VCPIP1 (ubiquitinyl hydrolase 1) in Sus scrofa

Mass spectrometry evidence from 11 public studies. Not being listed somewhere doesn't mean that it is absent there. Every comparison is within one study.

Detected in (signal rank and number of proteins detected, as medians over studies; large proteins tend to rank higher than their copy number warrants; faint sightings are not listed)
- cerebral cortex	no. 1500 of 4600 (1 study)
- caudate nucleus	no. 1800 of 5100 (1 study)
- granulosa cells	no. 2400 of 4300 (1 study)
- lung	no. 2500 of 4600 (1 study)
- cecum	no. 2500 of 3500 (1 study)
- pancreatic ductal organoids	no. 4000 of 8300 (1 study)
- anterior pituitary cells	no. 3600 of 6400 (1 study)
- pancreas	no. 3700 of 6500 (2 studies, 3500 to 3800)
- left ventricle	no. 3200 of 5000 (1 study)
- right ventricle	no. 3400 of 5000 (1 study)
- lung	no. 3700 of 6100 (1 study)
- right atrium	no. 3400 of 5200 (1 study)
- left atrium	no. 3500 of 5200 (1 study)
- liver	no. 3700 of 5600 (1 study)